== Nfkb2 – Nuclear factor NF-kappa-B p100 subunit, Mus musculus [Q9WTK5] ==

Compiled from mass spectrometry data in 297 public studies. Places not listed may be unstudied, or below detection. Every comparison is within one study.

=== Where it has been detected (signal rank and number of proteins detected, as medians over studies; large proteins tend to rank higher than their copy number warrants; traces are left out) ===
activated B cells — rank 620 of 7800 (2 studies, 450 to 780)
Th17 cells — rank 490 of 4600 (2 studies, 420 to 550)
lymph node T cells — rank 730 of 7000 (1 study)
activated CD4+ T cells — rank 640 of 4600 (2 studies, 470 to 800)
pancreas — rank 910 of 7900 (1 study)
B cells — rank 820 of 6000 (3 studies, 330 to 1800)
spleen B cells — rank 970 of 5900 (2 studies, 920 to 1000)
E0771 cells — rank 990 of 6000 (1 study)
iKras PDAC cells — rank 940 of 5100 (1 study)
induced regulatory T cells — rank 820 of 3800 (1 study)
liver sinusoidal endothelial cells — rank 1100 of 6500 (1 study)
ML-1 cells — rank 1200 of 7000 (1 study)
CD8+ T cells — rank 1100 of 6500 (14 studies, middle half 740 to 2200)
mammary tumor cells — rank 750 of 2700 (1 study)
small cell lung cancer cells — rank 1100 of 5700 (1 study)
MutuDC cells — rank 1200 of 6400 (1 study)
spinal cord macrophages — rank 1400 of 8400 (1 study)
activated splenocytes — rank 1100 of 5000 (1 study)
Th2 cells — rank 1400 of 7200 (2 studies, 970 to 1800)
LM3 cells — rank 1300 of 5800 (1 study)
kidney medullary cells — rank 1200 of 4200 (1 study)
marginal zone B cells — rank 1300 of 4900 (1 study)
splenic marginal zone B cells — rank 1300 of 4900 (1 study)
lung neutrophils — rank 1200 of 4200 (1 study)
peritoneal mast cells — rank 1300 of 4700 (1 study)
CD4+ T cells — rank 1600 of 7100 (7 studies, 780 to 2300)
bone marrow-derived dendritic cells — rank 1100 of 3200 (1 study)
alveolar macrophages — rank 1300 of 4000 (1 study)
colon (Mus musculus with Citrobacter rodentium) — rank 1400 of 4700 (1 study)
hepatocellular carcinoma tumor — rank 680 of 1100 (1 study)
natural killer cells — rank 1400 of 4600 (2 studies, 1300 to 1500)
Hepa 1-6 cells — rank 1900 of 7800 (1 study)
KPK cells — rank 1300 of 3700 (1 study)
AML12 cells — rank 1400 of 4100 (3 studies, 780 to 1900)
Ba/F3 cells — rank 1500 of 4900 (3 studies, 930 to 1900)
fibroblasts — rank 1700 of 6400 (2 studies)
γδT17 cells — rank 1700 of 6100 (1 study)
mIMCD-3 cells — rank 1600 of 5100 (2 studies, 1300 to 1900)
pancreatic cancer organoids — rank 1600 of 5100 (1 study)
cultured microglia — rank 1900 of 7000 (1 study)
peritoneal exudate cells — rank 1600 of 4700 (1 study)
muscle stem cells — rank 1900 of 6900 (1 study)
T-cell blasts — rank 1500 of 4100 (1 study)
NSC-34 cells — rank 1800 of 6300 (1 study)
cancer-associated fibroblasts — rank 1800 of 5500 (1 study)
cytotoxic T cells — rank 2000 of 6600 (5 studies, 1800 to 2300)
cortical thymic epithelial cells — rank 1300 of 2900 (1 study)
embryonic fibroblasts — rank 2000 of 6400 (20 studies, middle half 1700 to 2600)
CLU177 cells — rank 1600 of 4100 (1 study)
naive CD4+ T cells — rank 1600 of 3800 (3 studies, 1200 to 2300)
preosteoclasts — rank 1900 of 5600 (1 study)
glomeruli — rank 2500 of 9700 (1 study)
NIH-3T3 cells — rank 1800 of 4900 (7 studies, 380 to 2400)
liver endothelial cells — rank 1600 of 4100 (1 study)
B16-F10 cells — rank 2200 of 7400 (1 study)
colon epithelial cells — rank 2200 of 6800 (3 studies, 1100 to 2700)
podocytes — rank 1900 of 5500 (2 studies, 1600 to 2300)
pancreatic cancer cells — rank 2300 of 7100 (1 study)
Y1 cells — rank 1600 of 3400 (1 study)
bone marrow-derived macrophages — rank 1900 of 5100 (11 studies, middle half 1800 to 2700)
naive CD8+ T cells — rank 1800 of 4700 (2 studies, 1500 to 2200)
spinal cord neural stem cells — rank 2000 of 5400 (1 study)
intestinal crypts — rank 1700 of 3800 (2 studies, 1300 to 2100)
spleen — rank 2200 of 6300 (12 studies, middle half 1700 to 2900)
skin fibroblasts — rank 2000 of 5400 (1 study)
BMA3.1A7 cells — rank 2100 of 5500 (1 study)
activated T cells — rank 1400 of 2300 (1 study)
Hoxb8-derived neutrophils — rank 1800 of 3900 (1 study)
cecal submucosal edema — rank 1300 of 2100 (1 study)
ileum — rank 2300 of 6100 (1 study)
T cells — rank 2300 of 6100 (3 studies, 2000 to 2600)
hepatoma cells — rank 2700 of 8600 (1 study)
MEF cells — rank 2100 of 5100 (1 study)
N9 microglia — rank 2400 of 6300 (1 study)
C2C12 cells — rank 2300 of 6100 (2 studies, 1800 to 2800)
cortical astrocytes — rank 2400 of 6500 (1 study)
reprogrammed hepatocytes — rank 1900 of 3800 (1 study)
mast cells — rank 2500 of 6600 (1 study)
RAW264.7 cells — rank 2300 of 5300 (3 studies, 1600 to 3000)
proximal colon — rank 2400 of 5900 (1 study)
LLC cells — rank 2300 of 5500 (1 study)
distal colon — rank 2400 of 6000 (1 study)
lung fibroblasts — rank 2700 of 7100 (1 study)
immortalized bone marrow-derived macrophages — rank 2200 of 4800 (4 studies, 1800 to 4300)
pericytes — rank 2300 of 5000 (1 study)
spleen T cells — rank 1900 of 3300 (1 study)
Hoxb8-derived macrophages — rank 2400 of 5100 (2 studies)
lung adenocarcinoma cells — rank 2500 of 5500 (1 study)
bEnd.3 cells — rank 2500 of 5300 (2 studies, 1800 to 3100)
osteoclasts — rank 2000 of 3400 (1 study)
splenic red pulp macrophages — rank 2800 of 6400 (1 study)
glomerulus — rank 2700 of 6100 (3 studies, 1700 to 2800)
tenocytes — rank 2800 of 6200 (1 study)
KP-1 cells — rank 2100 of 3600 (1 study)
kidney glomerulus — rank 3400 of 8800 (1 study)
mesangial cells — rank 2200 of 3500 (1 study)
colon — rank 2900 of 6100 (6 studies, 590 to 5200)
peritoneal macrophages — rank 3100 of 6800 (1 study)
J774A.1 cells — rank 2900 of 5900 (1 study)
pancreatic islets — rank 3500 of 8500 (2 studies, 3300 to 3600)
lung tumor — rank 2800 of 5500 (1 study)
diaphragm — rank 3000 of 6100 (1 study)
heart — rank 2800 of 5300 (4 studies, 1700 to 5000)
C2C12 myotubes — rank 2400 of 3800 (3 studies, 1500 to 4700)
heart left ventricle — rank 2800 of 5100 (2 studies)
lung — rank 3100 of 6300 (13 studies, middle half 2400 to 4300)
visceral adipose tissue — rank 3700 of 8700 (1 study)
intestinal organoids — rank 2800 of 4600 (1 study)
colon epithelium (Mus musculus with Citrobacter rodentium) — rank 3300 of 6300 (1 study)
BV-2 cells — rank 3300 of 6200 (3 studies, 1800 to 3300)
glomerular endothelial cells — rank 2700 of 4000 (1 study)
liver-recruited macrophages — rank 2900 of 4600 (1 study)
hepatocytes — rank 3600 of 7100 (2 studies, 3100 to 4100)
subcutaneous adipose tissue — rank 4000 of 8700 (1 study)
right atrium — rank 3200 of 5500 (2 studies, 2900 to 3600)
blood myeloid cells — rank 3400 of 6000 (1 study)
left atrium — rank 3200 of 5300 (2 studies, 2900 to 3400)
gonadal white adipocytes — rank 3800 of 7600 (1 study)
macrophages — rank 3300 of 5500 (2 studies, 2900 to 3600)
sciatic nerve — rank 3700 of 7000 (3 studies, 3300 to 4000)
IMG microglial cells — rank 4000 of 7700 (2 studies, 3800 to 4200)
brain endothelial cells — rank 3200 of 5200 (2 studies, 2100 to 4300)
immortalized macrophages — rank 3200 of 4900 (1 study)
right ventricle — rank 3200 of 4900 (2 studies, 2900 to 3500)
thymus — rank 4100 of 7900 (2 studies, 3400 to 4800)
MH22a cells — rank 3700 of 6300 (1 study)
CGR8 cells — rank 3600 of 6000 (1 study)
brown adipose tissue — rank 3900 of 7000 (2 studies, 3400 to 4400)
thoracic aorta — rank 4200 of 7900 (1 study)
Hoxb8 progenitor cells — rank 3300 of 4800 (1 study)
microglia — rank 3900 of 6600 (6 studies, 1600 to 5500)
epididymal white adipose tissue — rank 4000 of 6700 (2 studies, 3100 to 4800)
intestine — rank 4300 of 8000 (1 study)
ovary — rank 4100 of 6900 (2 studies, 3100 to 5000)
AML cells — rank 3700 of 5600 (1 study)
liver — rank 4000 of 6500 (13 studies, middle half 3800 to 4400)
MIN6 cells — rank 4500 of 8300 (1 study)
primary myoblasts — rank 3800 of 6000 (1 study)
small intestine — rank 4100 of 6900 (1 study)
subcutaneous white adipose tissue — rank 4100 of 6900 (2 studies, 3700 to 4600)
stomach — rank 4500 of 8000 (2 studies, 4200 to 4900)
embryonic stem cells — rank 4400 of 7200 (5 studies, 2600 to 5100)
pluripotent stem cells — rank 4500 of 7000 (1 study)
blood progenitor cells — rank 4900 of 8300 (1 study)
mini-oocytes — rank 4200 of 6000 (1 study)
kidney — rank 4700 of 7500 (4 studies, 4000 to 5700)
intestinal epithelial cells — rank 4700 of 7300 (1 study)
large intestine — rank 4800 of 7300 (1 study)
hematopoietic progenitor cells — rank 4600 of 6600 (1 study)
retina — rank 5000 of 7300 (1 study)
dorsal root ganglion — rank 5500 of 8800 (2 studies, 5400 to 5600)
brain — rank 6000 of 10000 (2 studies, 5600 to 6400)

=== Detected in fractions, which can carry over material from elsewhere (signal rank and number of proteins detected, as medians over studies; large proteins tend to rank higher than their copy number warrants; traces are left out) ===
bone marrow, cytoplasm — rank 1200 of 7300 (1 study)
primary myoblasts, cytoplasm — rank 1100 of 3800 (1 study)
C2C12 cells, cytoplasm — rank 1800 of 6900 (1 study)

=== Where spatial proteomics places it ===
cytoplasm — liver

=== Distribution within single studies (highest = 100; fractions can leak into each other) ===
spleen 100, thymus 14, lung 14
cultured microglia 100, BV-2 cells 32, microglia 15
kidney 100, liver 84, brain 56
sciatic nerve 100, paw skin 41, dorsal root ganglion 39
fractions of 4T1 cells: blebbisomes 100, large extracellular vesicles 94, small extracellular vesicles 68, motile vesicles 36, down to 2800 g pellet 22

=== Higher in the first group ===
Lactobacillus reuteri lysate vs untreated, day 2 of differentiation [3T3-L1 adipocytes differentiated in culture]: 2.8x (n=4)
Lactobacillus reuteri lysate vs untreated, day 8 of differentiation [3T3-L1 adipocytes differentiated in culture]: 7x (n=4)
LPS + IL-4 stimulation vs naive [primary B cells from mouse lymph nodes, activated in culture]: 2.1x (n=3)
activated vs naive [primary B cells from mouse lymph nodes]: 1.9x (n=3)
LPS and IL-4 (24 h) vs naive [CD19+ B cells sorted from lymph nodes of adult C57BL/6 mice]: 1.9x (n=3)
anti-CD40 (40 h) vs naive [B cells purified from lymph nodes of adult C57BL/6 mice]: 2.1x (n=3)
anti-IgM (40 h) vs naive [B cells purified from lymph nodes of adult C57BL/6 mice]: 2.6x (n=3)
anti-IgM + anti-CD40 (40 h) vs naive [B cells purified from lymph nodes of adult C57BL/6 mice]: 3.2x (n=3)
anti-IgM + anti-CD40 + IL-4 (40 h) vs naive [B cells purified from lymph nodes of adult C57BL/6 mice]: 2.7x (n=3)
anti-IgM + IL-4 (40 h) vs naive [B cells purified from lymph nodes of adult C57BL/6 mice]: 2.1x (n=3)
Compound 27 Elovl1 inhibitor (5 days) vs vehicle [cytoplasmic fraction of bone marrow cells from INR leukemic mice co-cultured with bone marrow endothelial cells]: 2.2x (n=3)
LPS vs untreated [bone marrow-derived macrophages of C57BL/6 mice differentiated in culture with CSF1]: 2.3x (n=3)
LPS (10 ng/ml, 24 h) vs untreated [bone marrow-derived macrophages differentiated in vitro with M-CSF from C57BL/6J mice]: 2.2x (n=4)
PGN4.9 nanoadjuvant vs no nanoadjuvant, in IL-4-polarised macrophages [bone marrow-derived macrophages from C57BL/6 mice differentiated in culture with M-CSF]: 3.1x (n=3)
high-fat diet vs normal chow diet [interscapular brown adipose tissue of mice]: 1.3x (n=4)
FOXK1 overexpression vs empty vector, both activated with CD3/CD28 for 48 h [primary CD4+ T cells from mice transduced with a Foxk1 vector vs primary CD4+ T cells from mice transduced with an empty vector]: 1.6x (n=4)
CD3/CD28 activation for 24 h vs non-stimulated, empty vector [primary CD4+ T cells from mice transduced with an empty vector]: 2.1x (n=4)
CD3/CD28 activation for 48 h vs non-stimulated, empty vector [primary CD4+ T cells from mice transduced with an empty vector]: 1.6x (n=4)
CD3/CD28 stimulation for 48 h vs not stimulated, Foxk1 knockout [CD8+ T cells from wild-type mice]: 3.2x (n=4)
DSS colitis day 10 vs healthy [decellularized extracellular matrix of colon from mice]: 2.3x (n=5)
lysolecithin lesion at 14 dpi vs no injection [corpus callosum of mice]: quantified only in 14 dpi (n=5)
Usp30 knockout vs wild type, IL-2 maintained [in vitro activated cytotoxic T lymphocytes from mouse, maintained in IL-2]: 1.6x (n=4)
serum/LIF steady state vs 2iL ground state [mouse E14Tg2a embryonic stem cells]: quantified only in SL steady state (n=3)
2iL to serum/LIF for 1 day vs 2iL [mouse E14Tg2a embryonic stem cells]: quantified only in SL day 1 (n=3)
2i + LIF medium vs serum + LIF medium [46C mouse embryonic stem cells]: 1.8x (n=2)
day 4 neutrophils vs day 0 progenitors, control cells [neutrophils differentiated from mouse Hoxb8 cells for 4 days vs mouse Hoxb8 cell-derived progenitors, before differentiation]: 3.1x (n=3)
LPS (24 h) vs untreated, in wild type cells [immortalized adult-derived mouse microglial (IMG) cells]: 3.6x (n=3)
LPS (24 h) vs untreated, in Kdm5b knockout cells [immortalized adult-derived mouse microglial (IMG) cells]: 3x (n=3)
extracellular Kdo2-lipid A (1 ng/mL, 24 h) vs untreated [immortalized bone-marrow-derived macrophages from mice]: 2x (n=3)
LPS (6 h) vs untreated [immortalized mouse macrophages (wild type)]: 2.6x (n=3)
LPS (24 h) vs untreated [immortalized mouse macrophages (wild type)]: 2.4x (n=3)
LPS (6 h) vs untreated, in MARCKS knockout cells [immortalized mouse macrophages with CRISPR MARCKS knockout]: 2.1x (n=3)
LPS (24 h) vs untreated, in MARCKS knockout cells [immortalized mouse macrophages with CRISPR MARCKS knockout]: 2.5x (n=3)
Mycobacterium tuberculosis infection (MOI 5, 24 h) vs uninfected [J774.2 mouse macrophage cells]: 1.7x (n=3)
sepsis-associated acute kidney injury vs sepsis without kidney injury, both 24 h after LPS [kidney of adult male C57BL/6 mice]: 1.9x (n=6)
ischemia-reperfusion injury vs sham, both on control diet [kidney of male mice]: 1.6x (n=3)
liver-specific Uox knockout vs control [kidney of mice with hepatocyte-specific Uox deletion and control mice]: 2.1x (n=6)
ethanol vs untreated, in wild-type cells [mouse kidney medullary (KM) cells]: 2.5x (n=3)
CDAHFD vs regular chow [liver of mice]: 2.2x (n=6)
hepatocyte Tsc1 knockout with RagA GTP vs wild type [livers of adult female mice after 24 h fasting]: 1.5x (n=4)
advanced NASH (fibrotic) vs normal [liver of mice]: quantified only in NASH liver (n=8)
hepatocyte-specific Atg7 knockout vs control [cytoplasmic fraction of livers from 3-month-old C57BL/6 mice]: 4x
high-fat diet vs normal chow diet [liver of mice]: 1.9x (n=8)
Neisseria OMVs (50 µg/mL, 24 h) vs PBS [mouse macrophages in culture]: 6.4x (n=3)
LPS (100 ng/ml, 24 h) vs untrained [macrophages differentiated in culture from mouse Hoxb8 progenitors with M-CSF]: 2.8x (n=4)
poly(I:C) (10 µg/ml, 24 h) vs untrained [macrophages differentiated in culture from mouse Hoxb8 progenitors with M-CSF]: 2.7x (n=4)
IgE and IL-33 vs untreated [cultured primary mouse mast cells]: 2.5x (n=4)
IL-4 and IL-33 vs untreated [cultured primary mouse mast cells]: 1.8x (n=4)
IgE, IL-4 and IL-33 vs untreated [cultured primary mouse mast cells]: 1.9x (n=4)
monocytic MDSC vs TAM [purified monocytic myeloid-derived suppressor cells differentiated ex vivo from bone marrow of C57BL/6 mice vs ex vivo differentiated bone marrow-derived myeloid cells of C57BL/6 mice cultured in B16F0-MCSF conditioned medium]: 5.5x (n=3)
CpG vs mock [MutuDC dendritic cell line from mouse]: 3.4x (n=3)
bafilomycin A1 vs mock [MutuDC dendritic cell line from mouse]: 1.9x (n=3)
24 h activation with anti-CD3/CD28 vs resting, young mice [naive CD4+ T cells purified from spleens of mice]: 5.3x (n=3)
cerulein-induced acute pancreatitis vs sham [pancreas of mice]: 2x (n=6)
beta-cell Vps41 knockout vs floxed control [pancreatic islets of female mice]: 2.7x (n=3)
RANKL vs no RANKL, both with M-CSF and arginine [preosteoclasts derived from mouse bone marrow cells cultured with M-CSF]: 1.6x (n=4)
LPS vs untreated, in ROSA control knockout cells [RAW264.7-Dox-Cas9 mouse macrophage cells with Cas9 induced by doxycycline]: 1.5x (n=3)
TNF (5 ng/ml, 8 h) vs untreated [small intestinal epithelial organoids established from the jejunum of adult C57BL/6J mice and cultured for 5-8 passages]: 1.8x (n=9)
4 weeks vs 1 week of age [spleen of C57BL/6J mice]: 2.4x (n=10)
activated (CD11a-positive) vs control (CD11a-negative) CD4+ T cells, in wild-type mice [flow-sorted splenic CD4+ T cells from Plasmodium chabaudi-infected mice at day 6 of infection]: 2x (n=3)
activated (CD11a-positive) vs control (CD11a-negative) CD4+ T cells, in P2rx7 knockout mice [flow-sorted splenic CD4+ T cells from Plasmodium chabaudi-infected mice at day 6 of infection]: 2.3x (n=3)
IL-1β and IL-23 (psoriatic) vs IL-7 alone (homeostatic) [in vitro-expanded IL-17-producing γδ T cells from mouse lymph nodes]: 1.8x (n=12)

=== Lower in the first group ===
TLR9 ligand added vs none, in wild-type B cells stimulated with anti-IgM and anti-CD40 [splenic CD23+ B cells from mice, purified and stimulated in vitro]: 2.1x (n=4)
TLR9 ligand added vs none, in Rock1 knockout B cells stimulated with anti-IgM and anti-CD40 [splenic CD23+ B cells from mice, purified and stimulated in vitro]: 2.2x (n=4)
PD184352 (2 uM) vs no inhibitor, both GP33-stimulated for 24 h [CD8 T cells sorted from lymph nodes of P14 TCR-transgenic mice after in vitro peptide stimulation]: 1.8x (n=3)
NAE1 knockout vs wild type [activated CD8+ T cells from mice]: 1.9x (n=4)
wild-type C. rodentium-attached cells (6 dpi) vs uninfected [EpCAM+ colonic epithelial cells sorted from distal colon of C57BL/6 mice]: 4x (n=3)
CRM12 C. rodentium-attached cells (6 dpi) vs uninfected [EpCAM+ colonic epithelial cells sorted from distal colon of C57BL/6 mice]: 2.9x (n=3)
C. rodentium-attached vs non-attached cells, wild-type infection at 6 dpi [EpCAM+ colonic epithelial cells sorted from distal colon of C57BL/6 mice]: 2.1x (n=3)
C. rodentium-attached vs non-attached cells, CRM12 infection at 6 dpi [EpCAM+ colonic epithelial cells sorted from distal colon of C57BL/6 mice]: 1.7x (n=3)
96 h vs 0 h [mouse embryonic stem cell-derived gastruloids]: quantified only in 0 h (n=3)
120 h vs 0 h [mouse embryonic stem cell-derived gastruloids]: quantified only in 0 h (n=3)
extracellular lipid IVa vs extracellular Kdo2-lipid A (1 ng/mL, 24 h) [immortalized bone-marrow-derived macrophages from mice]: 1.6x (n=3)
wild-type Citrobacter rodentium infection vs uninfected [intestinal epithelial cells isolated from the colon of mice]: 1.4x (n=2)
differentiated enterocyte-like state (Wnt inhibition with IWP-2) vs crypt-like state (Wnt stimulation with CHIR99021) [mini-gut organoids grown from mouse Lgr5+ intestinal stem cells in Matrigel]: 2.5x (n=3)
differentiated (Wnt inhibition, IWP-2) vs crypt-like (Wnt stimulation, CHIR99021) [mini-gut organoids grown in Matrigel from mouse Lgr5+ intestinal stem cells]: 2.2x (n=3)
4 weeks vs 1 week of age [kidney of C57BL/6J mice]: 1.6x (n=10)
Slc6a6 (TauT) knockout vs wild type [Lin-negative leukemia stem cells sorted from spleens of leukemic mice]: 1.9x (n=5)
4 weeks vs 1 week of age [liver of C57BL/6J mice]: 2.1x (n=10)
low arginine vs normal arginine medium, both with DMSO [mouse MBEC4 brain microvascular endothelial cells]: 1.7x (n=3)
low arginine vs normal arginine medium, both with GCN2iB [mouse MBEC4 brain microvascular endothelial cells]: 1.5x (n=3)
RNF185 shRNA knockdown vs empty pLKO vector control [mouse prostate cancer MPC3 cells]: 1.9x (n=3)
valinomycin with oleic acid vs valinomycin alone [mouse NIH-3T3 fibroblasts]: 23x (n=3)
cold (5 °C) vs thermoneutral (30 °C), 3 weeks [subcutaneous white adipose tissue of male C57BL/6J mice]: 1.5x (n=5)
young plasma sEV injection vs PBS injection [testis of 21-month-old male C57BL/6J mice]: 2.1x (n=4)

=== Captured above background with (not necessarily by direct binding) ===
R3 peptide pull-down vs A3 control peptide pull-down [pull-downs with biotinylated peptides from sciatic nerve axoplasm of mice]: quantified only in R3 peptide (n=3)
KLF5 antibody pull-down vs IgG control [anti-KLF5 and control IgG immunoprecipitations from mouse trophoblast stem cells]: quantified only in TSC KLF5 (n=3)

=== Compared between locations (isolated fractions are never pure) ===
MoVes vs small EVs [extracellular vesicles from mouse 4T1 breast cancer cells]: 1.7x lower (n=3)
MoVes vs large EVs [extracellular vesicles from mouse 4T1 breast cancer cells]: 3x lower (n=3)
cTECs vs mTECs [Mus musculus]: 1.4x lower (n=3)
kidney vs brain [Mus musculus]: 1.7x higher (n=2)
left atrium vs left ventricle [heart tissue of mice]: 1.5x higher (n=3)
liver vs brain [Mus musculus]: 1.5x higher (n=2)
lung vs liver, ZT7 [Mus musculus nuclear extract]: 1.7x higher (n=3)
lung vs liver, ZT10 [Mus musculus nuclear extract]: 2.5x higher (n=3)
mesangial cells vs endothelial cells [Mus musculus]: 1.6x higher (n=5)
pDC vs cDC2 [Mus musculus]: 3x lower (n=4)
exosomes vs parental cell lysate [Mus musculus T-cell blasts]: 25x lower (n=3)
TIS vs parental cell lysate [Mus musculus T-cell blasts]: 3.2x lower (n=3)
CD8+ vs CD4+ T-cell blast lysate [Mus musculus T-cell blasts]: 1.7x higher (n=3)
thymus vs spleen [Mus musculus]: 7.9x lower (n=3)

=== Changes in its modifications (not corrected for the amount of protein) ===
S222 phosphorylation (Q9WTK5): EPO vs untreated, wild-type JAK2 [mouse Ba/F3 pro-B cells expressing JAK2]: 2x higher (n=4)
S222 phosphorylation (Q9WTK5): ruxolitinib and EPO vs EPO alone, wild-type JAK2 [mouse Ba/F3 pro-B cells expressing JAK2]: 2.3x lower (n=4)
S715 phosphorylation (Q9WTK5): Ybx1 shRNA knockdown vs non-targeting shRNA [mouse Ba/F3 pro-B cells expressing JAK2 V617F]: 2.8x higher (n=4)
S812 phosphorylation (Q9WTK5): ruxolitinib and EPO vs EPO alone, wild-type JAK2 [mouse Ba/F3 pro-B cells expressing JAK2]: 1.5x lower (n=4)
S858 phosphorylation (Q9WTK5): EPO vs untreated, wild-type JAK2 [mouse Ba/F3 pro-B cells expressing JAK2]: quantified only in WT EPO (n=4)
S858 phosphorylation (Q9WTK5): ruxolitinib and EPO vs EPO alone, wild-type JAK2 [mouse Ba/F3 pro-B cells expressing JAK2]: quantified only in WT EPO (n=4)
S858 phosphorylation (Q9WTK5): Ybx1 shRNA knockdown vs non-targeting shRNA [mouse Ba/F3 pro-B cells expressing JAK2 V617F]: 1.6x lower (n=4)
T425 phosphorylation (Q9WTK5): dexamethasone vs untreated, both insulin-stimulated [mouse 3T3-L1 adipocytes differentiated in culture]: 3.4x lower (n=4)
T425 phosphorylation (Q9WTK5): TNF vs untreated, both insulin-stimulated [mouse 3T3-L1 adipocytes differentiated in culture]: 9.7x higher (n=4)
T425 phosphorylation (Q9WTK5): TNF vs untreated, both unstimulated [mouse 3T3-L1 adipocytes differentiated in culture]: 6.2x higher (n=4)
T425 phosphorylation (Q9WTK5): JAK2 V617F vs wild-type JAK2, both untreated [mouse Ba/F3 pro-B cells expressing JAK2]: 1.6x higher (n=4)
T425 phosphorylation (Q9WTK5): p38a deletion (4-hydroxytamoxifen) vs ethanol vehicle [mouse mammary tumour cells with a conditional p38a (Mapk14) allele, SILAC-labelled cultures, phosphopeptide-enriched]: 1.5x higher (n=7)
T439 phosphorylation (Q9WTK5): dexamethasone vs untreated, both insulin-stimulated [mouse 3T3-L1 adipocytes differentiated in culture]: 2.3x lower (n=4)
T439 phosphorylation (Q9WTK5): TNF vs untreated, both insulin-stimulated [mouse 3T3-L1 adipocytes differentiated in culture]: 4.9x higher (n=4)
T439 phosphorylation (Q9WTK5): dexamethasone vs untreated, both unstimulated [mouse 3T3-L1 adipocytes differentiated in culture]: 3.6x lower (n=4)
Y77 phosphorylation (Q9WTK5): Fgfr2 lacking exon 18 fused to Bicc1 vs full-length Fgfr2 fused to Bicc1 [mouse NMuMG mammary epithelial cells stably expressing the indicated construct]: 1.6x higher (n=3)